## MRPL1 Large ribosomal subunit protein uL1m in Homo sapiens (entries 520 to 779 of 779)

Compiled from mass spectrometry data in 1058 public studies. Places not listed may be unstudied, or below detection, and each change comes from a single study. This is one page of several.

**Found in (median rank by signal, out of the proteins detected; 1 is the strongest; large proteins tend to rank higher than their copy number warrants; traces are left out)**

- CHLA-266 cells [#1900 of 2700 (1 study)]
- hippocampus [#2300 of 4100 (1 study)]
- dermal microvascular endothelial cells [#3000 of 6700 (2 studies, 1900 to 4000)]
- A431/CCKBR cells [#2200 of 3500 (1 study)]
- white matter [#3000 of 6900 (1 study)]
- thymus [#2000 of 3100 (1 study)]
- SCaBER cells [#2700 of 5400 (1 study)]
- olfactory neuroepithelial cells [#2000 of 2900 (1 study)]
- liver [#2700 of 5400 (8 studies, middle half 2300 to 3300)]
- THP-1 cells (Homo sapiens with Mycobacterium marinum) [#2000 of 3100 (1 study)]
- dermal lymphatic endothelial cells [#2500 of 4600 (1 study)]
- DU145 cells [#2900 of 6200 (2 studies, 2700 to 3100)]
- urothelial tumor cells [#2200 of 3700 (1 study)]
- SK-HEP-1 cells [#2200 of 3600 (1 study)]
- T2 cells [#2500 of 4700 (1 study)]
- thyroid gland [#2300 of 4000 (1 study)]
- A1847 cells [#2500 of 4400 (1 study)]
- SK-MEL-28 cells [#3100 of 7000 (2 studies, 1700 to 4500)]
- nasal mucosa [#2300 of 4000 (1 study)]
- 92-1 cells [#2000 of 2900 (1 study)]
- pancreatic islets [#2900 of 5800 (2 studies, 2500 to 3200)]
- right atrial appendage [#2400 of 3900 (1 study)]
- chronic lymphocytic leukemia cells [#2300 of 3600 (2 studies, 2100 to 2400)]
- HFFF2 cells (Homo sapiens with Human betaherpesvirus 5) [#3100 of 6800 (1 study)]
- epidermis of skin equivalent [#2300 of 3700 (1 study)]
- ML-2 cells [#2900 of 5800 (1 study)]
- midbrain organoids [#3000 of 6300 (1 study)]
- dentate gyrus [#2600 of 4900 (1 study)]
- low-density neutrophils [#2200 of 3200 (1 study)]
- COR-L24 cells [#3500 of 8500 (1 study)]
- LX-2 cells [#3300 of 7300 (2 studies, 3000 to 3500)]
- Caki-2 cells [#2200 of 3300 (1 study)]
- Tig120 fibroblasts [#2200 of 3500 (1 study)]
- LPS141 cells [#3100 of 6600 (1 study)]
- HK-2 cells (Homo sapiens with Severe acute respiratory syndrome coronavirus 2) [#2500 of 4300 (1 study)]
- myotubes [#2700 of 4800 (1 study)]
- SK-MEL-239 cells [#2600 of 4700 (1 study)]
- LGG275 astrocytoma cells [#2800 of 5300 (1 study)]
- gingival fibroblasts (Homo sapiens with Human alphaherpesvirus 1) [#2800 of 5200 (1 study)]
- patient-derived glioblastoma cells [#2500 of 4100 (1 study)]
- honeycomb cyst airway [#2300 of 3500 (1 study)]
- 3D bone model [#2300 of 3300 (1 study)]
- colon mucosa [#2700 of 4600 (2 studies, 2200 to 3100)]
- bone marrow mesenchymal progenitor cells [#2300 of 3500 (1 study)]
- high-grade glioma [#2700 of 4600 (1 study)]
- GAMG cells [#3300 of 7000 (2 studies, 2600 to 4000)]
- monocyte-derived macrophages [#3000 of 5700 (6 studies, 1400 to 3500)]
- memory T cells [#2900 of 5500 (1 study)]
- AC16 cells (Homo sapiens with Severe acute respiratory syndrome coronavirus 2) [#2600 of 4400 (1 study)]
- HFFF2 cells [#3200 of 6700 (1 study)]
- ECRF24 cells [#2300 of 3300 (1 study)]
- pleura [#2900 of 5500 (1 study)]
- testis [#3000 of 5700 (1 study)]
- ACHN cells [#2300 of 3400 (1 study)]
- transplanted colon organoids [#2700 of 4700 (1 study)]
- temporal cortex [#2800 of 4800 (2 studies, 2700 to 2800)]
- HMEC-1 cells [#2300 of 3300 (1 study)]
- H9 embryonic stem cells [#2700 of 4600 (1 study)]
- RS4;11 cells [#3000 of 5800 (1 study)]
- KGN cells [#2700 of 4600 (2 studies, 2600 to 2800)]
- microglia [#3400 of 7200 (1 study)]
- Huh7 xenograft tumor (Homo sapiens with Mus musculus) [#2700 of 4400 (1 study)]
- soleus muscle [#2700 of 4700 (2 studies, 1600 to 3900)]
- Ewing sarcoma cells [#3500 of 7300 (1 study)]
- intestinal organoid monolayers (Homo sapiens with microbial community) [#3200 of 6300 (1 study)]
- SNU-423 cells [#3300 of 6600 (1 study)]
- tonsil [#2900 of 5000 (1 study)]
- lentoid bodies [#3800 of 8700 (1 study)]
- craniopharyngioma [#2500 of 3600 (1 study)]
- pancreatic stellate cells [#2700 of 4200 (1 study)]
- IMR-90 cells [#3500 of 7500 (1 study)]
- PeTa cells [#2500 of 3700 (1 study)]
- cortical organoids [#2900 of 4900 (3 studies, 2300 to 3800)]
- ovarian carcinoma [#2800 of 4400 (1 study)]
- cultured adipocytes [#3200 of 6000 (1 study)]
- iPSC-derived macrophages [#2600 of 3700 (3 studies, 1900 to 3200)]
- iPSC-derived myoblasts [#3200 of 5700 (1 study)]
- bone marrow stromal stem cells [#2600 of 3700 (1 study)]
- cultured breast cell line [#3500 of 6900 (1 study)]
- oral squamous cell carcinoma [#2900 of 4600 (1 study)]
- MKL-1 cells (Homo sapiens with Merkel cell polyomavirus) [#2700 of 3900 (1 study)]
- A549-ACE2 cells (Homo sapiens with Severe acute respiratory syndrome-related coronavirus) [#3200 of 5700 (1 study)]
- intermediate monocytes [#2800 of 4100 (1 study)]
- H460 cells [#3500 of 6500 (1 study)]
- blood platelets [#2800 of 4100 (1 study)]
- skin-derived mast cells [#2800 of 4100 (1 study)]
- Flp-In 293 cells [#3800 of 7700 (1 study)]
- cardiac fibroblasts [#2700 of 3900 (1 study)]
- thoracic aorta [#3600 of 6800 (1 study)]
- stem cell-derived cardiomyocyte aggregates [#2800 of 4000 (1 study)]
- nasal epithelium ALI culture [#2900 of 4300 (1 study)]
- cerebral cortex [#3500 of 6200 (2 studies, 2600 to 4300)]
- kidney organoids [#2900 of 4200 (1 study)]
- exocrine pancreas [#3400 of 5800 (2 studies, 2800 to 4000)]
- nasal epithelium ALI culture (Homo sapiens with Severe acute respiratory syndrome coronavirus 2) [#2900 of 4300 (1 study)]
- 1BR3-hTERT cells [#3800 of 7400 (1 study)]
- lung microvascular endothelial cells [#3000 of 4600 (1 study)]
- naive T cells [#3300 of 5400 (1 study)]
- brain organoids (Homo sapiens with Oropouche virus) [#3300 of 5200 (1 study)]
- HUVEC-CS cells [#3500 of 5900 (1 study)]
- RCC4 cells [#3700 of 6300 (1 study)]
- bronchoalveolar lavage fluid [#3200 of 4600 (1 study)]
- HCCLM3 cells [#3600 of 5800 (1 study)]
- LM2 cells [#4100 of 7400 (1 study)]
- brain [#3400 of 5100 (3 studies, 2100 to 4100)]
- hippocampal graft (Homo sapiens with Mus musculus) [#4100 of 7600 (1 study)]
- skin [#3500 of 5200 (1 study)]
- pancreatic stroma [#3600 of 5300 (1 study)]
- BJ-5ta cells [#3900 of 6400 (1 study)]
- peripheral blood mononuclear cells [#4000 of 6500 (2 studies, 3700 to 4400)]
- melanoma [#4300 of 7400 (2 studies, 4000 to 4700)]
- aortic smooth muscle cells [#3700 of 5300 (1 study)]
- head and neck squamous cell carcinoma tumor [#4900 of 9200 (1 study)]
- D283 Med cells [#5000 of 9600 (1 study)]
- OV81.2 cells [#4400 of 7200 (1 study)]
- HFFF-TERT fibroblasts (Homo sapiens with human cytomegalovirus) [#4000 of 5800 (1 study)]
- germinal vesicle oocytes [#4100 of 6000 (1 study)]
- articular chondrocytes [#4700 of 7200 (1 study)]
- synovial membrane [#4800 of 7000 (1 study)]

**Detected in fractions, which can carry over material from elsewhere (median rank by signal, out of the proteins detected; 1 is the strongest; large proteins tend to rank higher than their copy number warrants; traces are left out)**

- HEK293T cells, mitoribosomes [#52 of 580 (1 study)]
- K562 cells, mitochondria [#240 of 3100 (1 study)]
- mammary epithelial cells, ribosomes [#130 of 880 (1 study)]
- K562 cells, mitochondria soluble fraction [#200 of 2200 (1 study)]
- U2OS cells, mitochondrial membranes [#300 of 3600 (1 study)]
- HAP1 cells, mitochondria [#280 of 2700 (1 study)]
- U2OS cells, mitochondria-enriched membranes [#370 of 3900 (1 study)]
- HEK293T cells, mitochondria [#320 of 2800 (3 studies, 220 to 350)]
- SH-SY5Y cells, mitochondria [#360 of 3000 (1 study)]
- HCT116 cells, mitochondria [#300 of 1900 (2 studies, 280 to 310)]
- HEK293F cells, microsomes [#470 of 3500 (1 study)]
- HEK293 cells, polysome fractions 9-10 [#430 of 2900 (1 study)]
- U2OS cells, mitochondria [#450 of 2100 (1 study)]
- umbilical vein endothelial cells, mitochondria [#570 of 2900 (1 study)]
- induced pluripotent stem cells, mitochondria-enriched membranes [#630 of 3300 (1 study)]
- PC-3 cells, membranes [#790 of 4600 (1 study)]
- HEK293 cells, mitochondria [#690 of 3100 (6 studies, 210 to 950)]
- fibroblasts, mitochondria [#650 of 2300 (1 study)]
- fibroblasts, mitochondria-enriched membranes [#740 of 3100 (1 study)]
- umbilical vein endothelial cells, mitochondria (Homo sapiens with Acinetobacter baumannii) [#680 of 2600 (1 study)]
- MIA PaCa-2 cells, membranes [#640 of 2300 (1 study)]
- HEK293 cells, nucleoplasm [#860 of 4000 (1 study)]
- Huh7 cells, cytoplasm [#1100 of 5700 (1 study)]
- K562 cells, mitochondria insoluble fraction [#740 of 2700 (1 study)]
- pancreatic cancer cell lines, nucleus [#760 of 2800 (1 study)]
- HCT116 cells, nucleus [#970 of 4100 (2 studies, 940 to 1000)]
- engineered vascular tissue, ECM-enriched extract (guanidine) [#1500 of 7800 (1 study)]
- SK-N-AS cells, plasma membrane [#1300 of 4400 (1 study)]
- LAPC-4 cells, extracellular vesicles [#1500 of 5600 (1 study)]
- fibroblasts, organelles [#1800 of 6700 (1 study)]
- fibroblasts, organelles (Homo sapiens with Murine respirovirus) [#1900 of 6700 (1 study)]
- glioblastoma cells, mitochondria-associated membranes [#2100 of 7500 (1 study)]
- engineered vascular tissue, soluble extract [#2300 of 8100 (1 study)]

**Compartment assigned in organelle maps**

- mitochondrion [U2OS cells, Flp-In 293 cells, MRC-5 cells, fibroblasts, HFFF2 cells, liver, HEK293 cells, SGBS adipocytes, THP-1 cells, iNeurons, iPSC-CMs, CFBE41o- cells, A549 cells]

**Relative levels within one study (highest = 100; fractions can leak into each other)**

- prostate cancer cell lines 100, autonomic ganglia cancer cell lines 75, endometrium cancer cell lines 70, bone cancer cell lines 63, down to central nervous system cancer cell lines 39
- PLB-985 cells 100, HL-60 cells 90, HEL92.1.7 cells 79, SET-2 cells 79, down to RS4;11 cells 32
- SU.86.86 cells 100, KYSE-270 cells 73, TT cells 62, COR-L24 cells 21
- NUGC cells 100, MKN cells 48, HFE cells 46
- HepG2 cells 100, HuH-1 cells 74, HuH-6 cells 63, PH5CH hepatocytes 61, down to Hep3B cells 38
- PANC-1 cells 100, MIA PaCa-2 cells 71, AsPC-1 cells 70, SW1990 cells 46, down to Panc 10.05 cells 12
- HepG2 cells 100, PH5CM-LTb1 cells 86, PH5CH-LTm cells 83, HuH-1 cells 75, down to Hep3B cells 38
- astrocytes 100, GIN8 cells 85, GIN31 cells 72, GIN28 cells 49
- astrocytes membranes 100, GIN8 cells membranes 52, GIN31 cells membranes 39, GIN28 cells membranes 27
- NOMO-1 cells 100, K562 cells 53, MOLM-16 cells 48
- MCF10A cells 100, MDA-MB-231 cells 47, BT-549 cells 33
- fractions of HEK293T cells: whole 100, microsomes 48, REEP5-positive ER membrane vesicles 36
- fractions of HEK293T cells: whole 100, SEC61b-positive ER membrane vesicles 54, microsomes 53
- fractions of MDA-MB-231 cells: motile vesicles 100, blebbisomes 52, large extracellular vesicles 9, small extracellular vesicles 3

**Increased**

- MDM2 knockout vs non-targeting control, both infected with SARS-CoV-2 — human A549 lung adenocarcinoma cells expressing ACE2 and H2B-mRFP, infected with SARS-CoV-2 — quantified only in MDM2 knockout (n=4)
- HIV-1 and SARS-CoV-2 co-infection vs mock — primary human brain astrocytes cultured from healthy cortical tissue — 1.4× (n=3)
- EBV infection (4 days) vs uninfected — primary B cells isolated from human peripheral blood and cultured — 1.6× (n=3)
- EBV infection (7 days) vs uninfected — primary B cells isolated from human peripheral blood and cultured — 1.5× (n=3)
- EBV infection (14 days) vs uninfected — primary B cells isolated from human peripheral blood and cultured — 1.4× (n=3)
- 96 h after BCR stimulation vs before stimulation — primary chronic lymphocytic leukemia B cells from peripheral blood of patients, cultured ex vivo — 1.5× (n=6)
- interferon gamma (600 ng/ml, 48 h) vs DMSO vehicle control — colorectal cancer patient-derived organoid cells expanded in culture — 1.4× (n=3)
- rosiglitazone vs solvent control — adipocytes differentiated in culture from stromal vascular fraction cells of human subcutaneous adipose tissue — 2.6× (n=7)
- narciclasine (24 h) vs DMSO — human HMC3 microglial cells — 1.6× (n=3)
- day 14 of neuronal differentiation vs undifferentiated iPSCs — human KOLF2.1J iPSCs differentiated into neurons in culture — 2.1× (n=5)
- day 17 of differentiation vs day 0 iPSCs — human Ff-I01 iPSCs differentiated into hepatocyte-like cells in 2D culture — 1.8× (n=2)
- chronic BRAF-inhibitor resistant vs parental, both DMSO-treated — human K029A melanoma cells — 1.5× (n=3)
- hepatocellular carcinoma tumor vs adjacent non-tumor tissue — liver tissue from patients with hepatocellular carcinoma — 1.9× (n=124)
- co-culture with neural progenitor cells vs spheroids alone — human MCF-7 breast cancer cells FACS-sorted from 3D spheroids — 1.5× (n=4)
- CPYPP (10 µM, 24 h) vs untreated — human MDA-MB-435 cells — 1.9× (n=2)
- E14 (1 µM, 18 h) vs DMSO — human MM.1S multiple myeloma cells — 2× (n=4)
- PRLX-93936 (500 nM, 10 h) vs DMSO — human PANC-1 pancreatic cancer cells — 1.7× (n=3)
- day 59 duct-like organoids vs day 13 pancreatic progenitors — pancreatic cells differentiated in vitro from human embryonic stem cell line HUES8 — 1.5× (n=3)
- long-term endurance training vs untrained, in women — vastus lateralis skeletal muscle of adult women — 1.4× (n=8)
- chronic vs acute stimulation at day 8 — in vitro stimulated primary human T cells — 1.8× (n=3)
- MVA infection (12 h) vs mock-infected (12 h) — PMA-differentiated human THP-1 macrophages — 1.4× (n=2)
- MVA infection with cytosine arabinoside (12 h) vs mock-infected (12 h) — PMA-differentiated human THP-1 macrophages — 1.4× (n=2)

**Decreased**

- LPS (24 h) vs untreated — differentiated polarized monolayers of human ARPE-19 cells — 1.4× (n=3)
- BT-549 triple-negative breast cancer cells vs non-tumorigenic MCF-10A cells — human BT-549 breast cancer cells vs human MCF-10A breast epithelial cells — 3× (n=9)
- IMT1 (48 h) vs untreated — cultured human cancer cells — 1.4× (n=5)
- IMT1 (96 h) vs untreated — cultured human cancer cells — 2× (n=5)
- hESC-macrophage engraftment vs no macrophages, day 3 — engineered cardiac microtissues from human embryonic stem cell-derived cardiomyocytes and fibroblasts — 1.9× (n=7)
- hESC-macrophage engraftment vs no macrophages, day 14 — engineered cardiac microtissues from human embryonic stem cell-derived cardiomyocytes and fibroblasts — 1.7× (n=9)
- day 43 vs day 0 of differentiation — human cerebral organoids derived from stem cells — 1.5× (n=4)
- day 70 vs day 0 of differentiation — human cerebral organoids derived from stem cells — 1.8× (n=4)
- day 120 vs day 0 of differentiation — human cerebral organoids derived from stem cells — 1.9× (n=4)
- 30 days of differentiation vs undifferentiated stem cells — human neocortex-derived neuroepithelial stem cell cultures — 1.8× (n=3)
- 60 days of differentiation vs undifferentiated stem cells — human neocortex-derived neuroepithelial stem cell cultures — 1.8× (n=3)
- 90 days of differentiation vs undifferentiated stem cells — human neocortex-derived neuroepithelial stem cell cultures — 2.4× (n=3)
- GC7 vs untreated — human DU145 prostate cancer cells — 5× (n=3)
- embryoid bodies vs iPSCs — embryoid bodies differentiated from human hi12 iPSCs vs human hi12 induced pluripotent stem cells — 1.3× (n=3)
- embryoid body differentiation vs undifferentiated stem cells — embryoid bodies differentiated from human HS980 embryonic stem cells vs human HS980 embryonic stem cells — 1.3× (n=3)
- AAV5 triple transfection (72 h) vs mock transfection — human FreeStyle 293-F (HEK293) suspension cells — 1.6× (n=3)
- COX6B1 knockout vs wild type — human HEK293 cells — 1.6× (n=3)
- day 12 of hepatogenic differentiation vs day 0 undifferentiated — human induced pluripotent stem cells undergoing hepatogenic differentiation — 2× (n=4)
- HNF4A DNA-binding domain deletion vs wild type, at day 9 — hepatic progenitor cells (day 9 of differentiation) derived from human embryonic stem cells — 1.7× (n=4)
- HNF4A SUMO consensus motif mutant (K365R, D367A) vs wild type, at day 9 — hepatic progenitor cells (day 9 of differentiation) derived from human embryonic stem cells — 1.5× (n=4)
- HNF4A DNA-binding domain deletion vs wild type, at day 16 — immature hepatocytes (day 16 of differentiation) derived from human embryonic stem cells — 1.6× (n=4)
- sodium butyrate (0.5 mM, 5 days) vs undifferentiated — human HL-60 clone 15 cells — 1.6× (n=4)
- PSTK knockout vs wild type — human HT-1080 cells — 1.7× (n=5)
- ionizing radiation-induced senescence vs proliferating cells — human hTERT RPE-1 retinal pigment epithelial cells — 1.8× (n=4)
- day 7 vs day 0 of differentiation — human imBMEP-A immortalized bone marrow erythroid progenitor cells — 4.3× (n=8)
- hydrogen peroxide (2 h, lysed 24 h later) vs untreated — proliferative early-passage human IMR90 lung fibroblasts — 1.7× (n=3)
- heat shock (0 h recovery) vs mock shock — NP-40-soluble proteins of human K562 cells — 1.4× (n=3)
- heat shock (3 h recovery) vs mock shock — NP-40-soluble proteins of human K562 cells — 1.4× (n=3)
- ATP6V1E1 knockdown vs non-targeting control — lysosomes isolated by Lyso-IP from human K562 CRISPRi cells (total lysosomal extract) — 1.3× (n=3)
- MALAT1 knockdown vs negative control — human LM3 hepatocellular carcinoma cells — 1.7× (n=3)
- day 15 of differentiation vs day 0, wild type — human LUHMES cells differentiated towards neurons in culture — 1.7× (n=3)
- TR-57 (150 nM, 48 h) vs DMSO vehicle — human MDA-MB-231 triple-negative breast cancer cells — 3.6× (n=11)
- MDA-MB-231 triple-negative breast cancer cells vs non-tumorigenic MCF-10A cells — human MDA-MB-231 breast cancer cells vs human MCF-10A breast epithelial cells — 2.1× (n=9)
- PC3 prostate cancer cells vs benign RWPE-1 cells, both in MEM — human PC3 prostate cancer cells vs human RWPE-1 benign prostate epithelial cells — 2.3× (n=3)
- day 8 vs day 0 of neuronal induction, 2D culture — human ReNcell neural stem cells differentiated into neurons — 1.4× (n=2)
- palbociclib 6 days vs 2 days — human RPE1 cells arrested in G1 with palbociclib — 1.3× (n=3)
- palbociclib alone (enlarged) vs palbociclib plus Torin1 for 6 days — human RPE1 cells arrested in G1 with palbociclib — 1.5× (n=3)
- 10 µM TBBPA vs DMSO (8 days) — in vitro differentiated human SGBS adipocytes — 1.7× (n=4)
- heterozygous USP7 knockout vs wild type, differentiated — human SH-SY5Y neuroblastoma cells — 1.7× (n=3)
- 40 nM bis-HTE-dd-cGAMP for 18 h vs untreated — human THP-1 monocytic cells — 1.6× (n=4)
- DON vs untreated — human U1 promonocytic cells latently infected with HIV-1 — 1.3× (n=3)
- DON plus prostratin vs untreated — human U1 promonocytic cells latently infected with HIV-1 — 1.3× (n=3)

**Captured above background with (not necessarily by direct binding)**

- AMANZI G RNA pull-down vs sense control RNA pull-down — RNA pull-downs from nuclear extract of human cultured cells — 2.3× (n=3)
- BirA*-ARGLU1 pull-down vs BirA* alone, both vehicle-treated — BioID streptavidin pull-downs of BirA*-ARGLU1 from human Flp-In T-REx 293 cells vs streptavidin pull-downs of BirA* control from human Flp-In T-REx 293 cells — 800× (n=2)
- hnRNP U immunoprecipitation vs control IgG — immunoprecipitates from cytoplasmic extracts of human HCT116 cells — quantified only in hnRNP U IP (n=4)
- anti-p62 immunoprecipitation vs IgG control, tetrasomy 5 cells with bafilomycin A1 — immunoprecipitates from human HCT116 colon carcinoma cells — quantified only in 5/4 p62 BafA1 (n=4)
- UV crosslinked vs non-crosslinked — poly(A) RNA-bound proteins from mitochondria isolated from 4-thiouridine-labelled human HEK293e cells — 9.3× (n=6)
- MTS-APEX2 labelling pull-down vs negative control — streptavidin pull-downs of biotin-labelled proteins from human HEK293 cells expressing mitochondrial matrix-targeted APEX2 — quantified only in MTS-APEX2 (n=3)
- hydroxylamine-treated (S-palmitoylated protein enrichment) vs no hydroxylamine control — acyl-biotin exchange streptavidin pull-downs from human HEK293 cells — 6.6× (n=4)
- anti-SSBP1 antibody vs control IgG — antibody-guided proximity-labeling pull-downs from human HEK293T cells — quantified only in SSBP1 antibody (n=3)
- anti-TOMM20 antibody vs control IgG — antibody-guided proximity-labeling pull-downs from human HEK293T cells — 9.1× (n=3)
- NDUFAB1-FLAG pull-down vs wild-type control pull-down — anti-FLAG pull-downs from human HEK293T cells — 3× (n=3)
- H1.2 pull-down vs empty beads — Strep-Tactin pull-downs from human HEK293T cell lysate — 45× (n=3)
- H1.2 pull-down vs beads only — Strep-tag pull-downs from human HEK293T cell lysate with recombinant H1.2 bait vs Strep-tag pull-downs from human HEK293T cell lysate with no bait protein — 270× (n=3)
- AFG3L2-His pull-down vs cells without His-tagged bait — anti-His pull-downs from human HEK293T Flp-In T-REx cells after DSP cross-linking and digitonin lysis — 2.2× (n=4)
- HA-tagged IGF2BP2 pull-down vs empty-vector control pull-down, mock-infected — anti-HA pull-downs from human Huh7.5 hepatoma cells — quantified only in IGF2BP2 mock (n=5)
- HA-tagged IGF2BP2 pull-down vs empty-vector control pull-down, Zika virus-infected — anti-HA pull-downs from human Huh7.5 hepatoma cells — quantified only in IGF2BP2 ZIKV (n=5)
- SRSF7-GFP pull-down vs GFP alone, both with DMSO-free untreated cells — anti-GFP pull-downs from human MDA-MB-231 cells expressing SRSF7-GFP vs anti-GFP pull-downs from human MDA-MB-231 cells expressing GFP — 5.4× (n=4)
- UV crosslinked vs non-crosslinked — RNA-binding protein eRIC pull-downs from cultured patient-derived human osteosarcoma cells — 5× (n=8)
- nuclear HSL immunoprecipitation vs IgG control — nuclear anti-HSL immunoprecipitates from human preadipocytes vs nuclear anti-IgG immunoprecipitates from human preadipocytes — quantified only in HSL IP (n=3)

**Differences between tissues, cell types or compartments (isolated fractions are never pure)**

- late vs early endosomes, infected without amphotericin B — Homo sapiens A549 cells — 1.5× higher (n=3)
- membrane/organelle fraction vs cytosol, resting cells — Homo sapiens CD4+ T cells — 5.7× higher (n=3)
- cultured fibroblasts vs cultured keratinocytes — Homo sapiens — 2.8× lower (n=5)
- nuclear vs cytoplasmic fraction, mock-infected — Homo sapiens foreskin fibroblasts — 2.6× lower (n=3)
- nuclear fraction vs cytoplasmic fraction — Homo sapiens HEK293F cells — 1.8× higher (n=4)
- microsomes vs cell lysate — human HEK293T cells expressing cleavable epitope-tagged REEP5 — 2.1× lower (n=3)
- microsomes vs cell lysate — human HEK293T cells expressing cleavable epitope-tagged SEC61b — 1.9× lower (n=3)
- HepG2 cells vs PH5CH hepatocytes — Homo sapiens — 1.6× higher (n=3)
- HT-29 cells vs iPSCs — Homo sapiens — 1.5× higher (n=3)
- MoVes vs small EVs — extracellular vesicles from human MDA-MB-231 breast cancer cells — 34× higher (n=3)
- hSYN1::dTomato+ neurons vs SOX2::EGFP+ progenitors at day 90 — Homo sapiens — 1.4× higher (n=3)